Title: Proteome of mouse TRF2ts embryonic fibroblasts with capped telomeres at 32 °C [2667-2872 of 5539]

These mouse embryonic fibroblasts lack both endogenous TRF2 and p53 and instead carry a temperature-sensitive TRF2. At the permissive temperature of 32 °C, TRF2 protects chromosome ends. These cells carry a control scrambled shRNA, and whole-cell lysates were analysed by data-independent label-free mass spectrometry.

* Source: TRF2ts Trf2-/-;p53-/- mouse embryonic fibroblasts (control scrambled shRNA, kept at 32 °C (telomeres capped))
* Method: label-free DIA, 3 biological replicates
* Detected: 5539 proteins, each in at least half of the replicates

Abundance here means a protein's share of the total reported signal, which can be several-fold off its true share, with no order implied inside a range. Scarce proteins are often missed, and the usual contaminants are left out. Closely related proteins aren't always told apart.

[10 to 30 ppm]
* Acbd6, Acyl-CoA-binding domain-containing protein 6 [Q9D061]
* Aco1, Cytoplasmic aconitate hydratase [P28271]
* Agfg1, Arf-GAP domain and FG repeat-containing protein 1 [Q8K2K6]
* Ak1, Adenylate kinase isoenzyme 1 [Q9R0Y5]
* Ak6, Adenylate kinase isoenzyme 6 [Q8VCP8]
* Aldh1l2, Mitochondrial 10-formyltetrahydrofolate dehydrogenase [Q8K009]
* Anapc7, Anaphase-promoting complex subunit 7 [Q9WVM3]
* Ap2a1, AP-2 complex subunit alpha-1 [P17426]
* Ap2a2, AP-2 complex subunit alpha-2 [P17427]
* Apba3, Amyloid-beta A4 precursor protein-binding family A member 3 [O88888]
* Apool, MICOS complex subunit Mic27 [Q78IK4]
* Arid1b, AT-rich interactive domain-containing protein 1B [E9Q4N7]
* Arl6ip4, ADP-ribosylation factor-like protein 6-interacting protein 4 [Q9JM93]
* Arsb, Arylsulfatase B [P50429]
* Atf1, Cyclic AMP-dependent transcription factor ATF-1 [P81269]
* Atp5mg, ATP synthase F(0) complex subunit g, mitochondrial [Q9CPQ8]
* Bacc1, BPTF-associated chromatin complex component 1 [Q9DCT6]
* Bad, Bcl2-associated agonist of cell death [Q61337]
* Bcar1, Breast cancer anti-estrogen resistance protein 1 [Q61140]
* Birc6, Dual E2 ubiquitin-conjugating enzyme/E3 ubiquitin-protein ligase BIRC6 [O88738]
* Bpnt2, Golgi-resident adenosine 3',5'-bisphosphate 3'-phosphatase [Q80V26]
* Brd2, Bromodomain-containing protein 2 [Q7JJ13]
* Brd3, Bromodomain-containing protein 3 [Q8K2F0]
* Bud31, Protein BUD31 homolog [Q6PGH1]
* Cav2, Caveolin-2 [Q9WVC3]
* Cc2d1a, Coiled-coil and C2 domain-containing protein 1A [Q8K1A6]
* Ccdc25, Coiled-coil domain-containing protein 25 [Q78PG9]
* Ccdc97, Coiled-coil domain-containing protein 97 [Q9DBT3]
* Cd151, CD151 antigen [O35566]
* Cdc20, Cell division cycle protein 20 homolog [Q9JJ66]
* Cdc42bpb, Serine/threonine-protein kinase MRCK beta [Q7TT50]
* Cdca5, Sororin [Q9CPY3]
* Cdk12, Cyclin-dependent kinase 12 [Q14AX6]
* Cert1, Ceramide transfer protein [Q9EQG9]
* Chaf1a, Chromatin assembly factor 1 subunit A [Q9QWF0]
* Chordc1, Cysteine and histidine-rich domain-containing protein 1 [Q9D1P4]
* Coa7, Cytochrome c oxidase assembly factor 7 [Q921H9]
* Commd2, COMM domain-containing protein 2 [Q8BXC6]
* Cops6, COP9 signalosome complex subunit 6 [O88545]
* Cox7a2, Cytochrome c oxidase subunit 7A2, mitochondrial [P48771]
* Cox7c, Cytochrome c oxidase subunit 7C, mitochondrial [P17665]
* Cpsf3, Cleavage and polyadenylation specificity factor subunit 3 [Q9QXK7]
* Creld2, Protein disulfide isomerase Creld2 [Q9CYA0]
* Csk, Tyrosine-protein kinase CSK [P41241]
* Ctcf, Transcriptional repressor CTCF [Q61164]
* Cyld, Ubiquitin carboxyl-terminal hydrolase CYLD [Q80TQ2]
* Dbr1, Lariat debranching enzyme [Q923B1]
* Dcaf8, DDB1- and CUL4-associated factor 8 [Q8N7N5]
* Dhrs4, Dehydrogenase/reductase SDR family member 4 [Q99LB2]
* Dhx8, ATP-dependent RNA helicase DHX8 [A2A4P0]
* Dicer1, Endoribonuclease Dicer [Q8R418]
* Dok1, Docking protein 1 [P97465]
* Eci2, Enoyl-CoA delta isomerase 2 [Q9WUR2]
* Eif2b5, Translation initiation factor eIF2B subunit epsilon [Q8CHW4]
* Eloa, Elongin-A [Q8CB77]
* Emc6, ER membrane protein complex subunit 6 [Q9CQW0]
* Enoph1, Enolase-phosphatase E1 [Q8BGB7]
* Ep300, Histone acetyltransferase p300 [B2RWS6]
* Exoc8, Exocyst complex component 8 [Q6PGF7]
* Ezh2, Histone-lysine N-methyltransferase EZH2 [Q61188]
* Fam133b, Protein FAM133B [Q9CVI2]
* Fam76b, Protein FAM76B [Q80XP8]
* Fam83h, Protein FAM83H [Q148V8]
* Fbln2, Fibulin-2 [P37889]
* Fis1, Mitochondrial fission 1 protein [Q9CQ92]
* Frmd4a, FERM domain-containing protein 4A [Q8BIE6]
* Gclc, Glutamate--cysteine ligase catalytic subunit [P97494]
* Gins2, DNA replication complex GINS protein PSF2 [Q9D600]
* Glrx, Glutaredoxin-1 [Q9QUH0]
* Glyr1, Cytokine-like nuclear factor N-PAC [Q922P9]
* Gnl3l, Guanine nucleotide-binding protein-like 3-like protein [Q6PGG6]
* Golga3, Golgin subfamily A member 3 [P55937]
* Gpatch4, G patch domain-containing protein 4 [Q3TFK5]
* Gpn1, GPN-loop GTPase 1 [Q8VCE2]
* Gpx1, Glutathione peroxidase 1 [P11352]
* Gripap1, GRIP1-associated protein 1 [Q8VD04]
* Grk2, Beta-adrenergic receptor kinase 1 [Q99MK8]
* Grk6, G protein-coupled receptor kinase 6 [O70293]
* Gtse1, G2 and S phase-expressed protein 1 [Q8R080]
* Hdac1, Histone deacetylase 1 [O09106]
* Hibch, 3-hydroxyisobutyryl-CoA hydrolase, mitochondrial [Q8QZS1]
* Hm13, Signal peptide peptidase [Q9D8V0]
* Hmgn1, Non-histone chromosomal protein HMG-14 [P18608]
* Hspbp1, Hsp70-binding protein 1 [Q99P31]
* Hspg2, Basement membrane-specific heparan sulfate proteoglycan core protein [Q05793]
* Igfbp7, Insulin-like growth factor-binding protein 7 [Q61581]
* Ikbip, Inhibitor of nuclear factor kappa-B kinase-interacting protein [Q9DBZ1]
* Ilkap, Integrin-linked kinase-associated serine/threonine phosphatase 2C [Q8R0F6]
* Incenp, Inner centromere protein [Q9WU62]
* Katna1, Katanin p60 ATPase-containing subunit A1 [Q9WV86]
* Lias, Lipoyl synthase, mitochondrial [Q99M04]
* Lpcat2, Lysophosphatidylcholine acyltransferase 2 [Q8BYI6]
* Lsm14b, Protein LSM14 homolog B [Q8CGC4]
* Mcrip2, MAPK regulated corepressor interacting protein 2 [Q9CQB2]
* Med4, Mediator of RNA polymerase II transcription subunit 4 [Q9CQA5]
* Mettl2, tRNA N(3)-cytidine methyltransferase METTL2 [Q8BMK1]
* Mlec, Malectin [Q6ZQI3]
* Mmut, Methylmalonyl-CoA mutase, mitochondrial [P16332]
* Mrpl18, Large ribosomal subunit protein uL18m [Q9CQL5]
* Mrpl23, Large ribosomal subunit protein uL23m [O35972]
* Mrpl24, Large ribosomal subunit protein uL24m [Q9CQ06]
* Mrps21, Small ribosomal subunit protein bS21m [P58059]
* Mrps30, Large ribosomal subunit protein mL65 [Q9D0G0]
* Mrps31, Small ribosomal subunit protein mS31 [Q61733]
* Mrps33, Small ribosomal subunit protein mS33 [Q9D2R8]
* Mrps35, Small ribosomal subunit protein mS35 [Q8BJZ4]
* Mvd, Diphosphomevalonate decarboxylase [Q99JF5]
* Mvk, Mevalonate kinase [Q9R008]
* Ndc80, Kinetochore protein NDC80 homolog [Q9D0F1]
* Nek9, Serine/threonine-protein kinase Nek9 [Q8K1R7]
* Nit2, Omega-amidase NIT2 [Q9JHW2]
* Nol12, Nucleolar protein 12 [Q8BG17]
* Nol7, U3 small nucleolar RNA-associated protein NOL7 [Q9D7Z3]
* Nol8, Nucleolar protein 8 [Q3UHX0]
* Nrdc, Nardilysin [Q8BHG1]
* Nsd3, Histone-lysine N-methyltransferase NSD3 [Q6P2L6]
* Nt5c2, Cytosolic purine 5'-nucleotidase [Q3V1L4]
* Oxr1, Oxidation resistance protein 1 [Q4KMM3]
* P3h4, Endoplasmic reticulum protein SC65 [Q8K2B0]
* Paip2b, Polyadenylate-binding protein-interacting protein 2B [Q91W45]
* Pak1ip1, p21-activated protein kinase-interacting protein 1 [Q9DCE5]
* Pbrm1, Protein polybromo-1 [Q8BSQ9]
* Pc, Pyruvate carboxylase, mitochondrial [Q05920]
* Pdcd6, Programmed cell death protein 6 [P12815]
* Pdlim2, PDZ and LIM domain protein 2 [Q8R1G6]
* Phf23, PHD finger protein 23 [Q8BSN5]
* Plk1, Serine/threonine-protein kinase PLK1 [Q07832]
* Pmf1, Polyamine-modulated factor 1 [Q9CPV5]
* Pole4, DNA polymerase epsilon subunit 4 [Q9CQ36]
* Polr1e, DNA-directed RNA polymerase I subunit RPA49 [Q8K202]
* Polr2i, DNA-directed RNA polymerase II subunit RPB9 [P60898]
* Ppil4, Peptidyl-prolyl cis-trans isomerase-like 4 [Q9CXG3]
* Ppme1, Protein phosphatase methylesterase 1 [Q8BVQ5]
* Ppp1ca/Ppp1cb/Ppp1cc, Serine/threonine-protein phosphatase PP1-alpha catalytic subunit [P62137]
* Ppp6r1, Serine/threonine-protein phosphatase 6 regulatory subunit 1 [Q7TSI3]
* Ptcd1, Pentatricopeptide repeat-containing protein 1, mitochondrial [Q8C2E4]
* Ptpn12, Tyrosine-protein phosphatase non-receptor type 12 [P35831]
* Pum1, Pumilio homolog 1 [Q80U78]
* Pwp1, Periodic tryptophan protein 1 homolog [Q99LL5]
* Pygb, Glycogen phosphorylase, brain form [Q8CI94]
* Q3TQI7, Splicing factor C9orf78 homolog
* Q6PIU9, Uncharacterized protein FLJ45252 homolog
* Q9CWU4, UPF0690 protein C1orf52 homolog
* Rad51, DNA repair protein RAD51 homolog 1 [Q08297]
* Ralb, Ras-related protein Ral-B [Q9JIW9]
* Rbbp9, Serine hydrolase RBBP9 [O88851]
* Rbm38, RNA-binding protein 38 [Q62176]
* Reep5, Receptor expression-enhancing protein 5 [Q60870]
* Reps1, RalBP1-associated Eps domain-containing protein 1 [O54916]
* Ric8a, Chaperone Ric-8A [Q3TIR3]
* Rif1, Telomere-associated protein RIF1 [Q6PR54]
* Rin1, Ras and Rab interactor 1 [Q921Q7]
* Rnf13, E3 ubiquitin-protein ligase RNF13 [O54965]
* Rnf20, E3 ubiquitin-protein ligase BRE1A [Q5DTM8]
* Rnf40, E3 ubiquitin-protein ligase BRE1B [Q3U319]
* Rtf2, Replication termination factor 2 [Q99K95]
* Rufy1, RUN and FYVE domain-containing protein 1 [Q8BIJ7]
* Runx2, Runt-related transcription factor 2 [Q08775]
* Sacm1l, Phosphatidylinositol-3-phosphatase SAC1 [Q9EP69]
* Sap130, Histone deacetylase complex subunit SAP130 [Q8BIH0]
* Sco1, Protein SCO1 homolog, mitochondrial [Q5SUC9]
* Scpep1, Retinoid-inducible serine carboxypeptidase [Q920A5]
* Septin8, Septin-8 [Q8CHH9]
* Shcbp1, SHC SH2 domain-binding protein 1 [Q9Z179]
* Sin3a, Paired amphipathic helix protein Sin3a [Q60520]
* Slc12a7, Solute carrier family 12 member 7 [Q9WVL3]
* Slc25a13, Electrogenic aspartate/glutamate antiporter SLC25A13, mitochondrial [Q9QXX4]
* Slc2a1, Solute carrier family 2, facilitated glucose transporter member 1 [P17809]
* Slc38a2, Sodium-coupled neutral amino acid symporter 2 [Q8CFE6]
* Smad2, Mothers against decapentaplegic homolog 2 [Q62432]
* Smtn, Smoothelin [Q921U8]
* Snx7, Sorting nexin-7 [Q9CY18]
* Spag9, C-Jun-amino-terminal kinase-interacting protein 4 [Q58A65]
* Srek1, Splicing regulatory glutamine/lysine-rich protein 1 [Q8BZX4]
* Srfbp1, Serum response factor-binding protein 1 [Q9CZ91]
* Strn3, Striatin-3 [Q9ERG2]
* Taf9, Transcription initiation factor TFIID subunit 9 [Q8VI33]
* Tbc1d8b, TBC1 domain family member 8B [A3KGB4]
* Tead3, Transcriptional enhancer factor TEF-5 [P70210]
* Tgif1, Homeobox protein TGIF1 [P70284]
* Thumpd3, tRNA (guanine(6)-N(2))-methyltransferase THUMP3 [P97770]
* Timp1, Metalloproteinase inhibitor 1 [P12032]
* Tmem9/Tmem9b, Proton-transporting V-type ATPase complex assembly regulator TMEM9 [Q9CR23]
* Tnip1, TNFAIP3-interacting protein 1 [Q9WUU8]
* Tor1aip2, Torsin-1A-interacting protein 2 [Q8BYU6]
* Tprn, Taperin [A2AI08]
* Trappc13, Trafficking protein particle complex subunit 13 [Q3TIR1]
* Trmt10c, tRNA methyltransferase 10 homolog C [Q3UFY8]
* Trnau1ap, tRNA selenocysteine 1-associated protein 1 [Q80VC6]
* Trub1, Pseudouridylate synthase TRUB1 [Q8C0D0]
* Ttll12, Tubulin--tyrosine ligase-like protein 12 [Q3UDE2]
* Txlng, Gamma-taxilin [Q8BHN1]
* Uaca, Uveal autoantigen with coiled-coil domains and ankyrin repeats [Q8CGB3]
* Ubr2, E3 ubiquitin-protein ligase UBR2 [Q6WKZ8]
* Ubxn4, UBX domain-containing protein 4 [Q8VCH8]
* Uri1, Unconventional prefoldin RPB5 interactor [Q3TLD5]
* Utp23, rRNA-processing protein UTP23 homolog [Q9CX11]
* Vcpip1, Deubiquitinating protein VCPIP1 [Q8CDG3]
* Vwa5a, von Willebrand factor A domain-containing protein 5A [Q99KC8]
* Wapl, Wings apart-like protein homolog [Q65Z40]
* Washc2, WASH complex subunit 2 [Q6PGL7]
* Wdr75, WD repeat-containing protein 75 [Q3U821]
* Zc3h13, Zinc finger CCCH domain-containing protein 13 [E9Q784]
* Zmym2, Zinc finger MYM-type protein 2 [Q9CU65]
* Znf830, Zinc finger protein 830 [Q8R1N0]
* Zw10, Centromere/kinetochore protein zw10 homolog [O54692]